Title: CAR 6:0;O

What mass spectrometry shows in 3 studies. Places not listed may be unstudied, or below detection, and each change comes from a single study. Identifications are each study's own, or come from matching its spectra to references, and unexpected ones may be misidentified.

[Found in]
- feces (Homo sapiens): 1 study
- blood plasma (Homo sapiens): 1 study
- urine (Homo sapiens): 1 study

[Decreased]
- feces of infants and young children; age 24 months vs birth: 58-fold (n=40)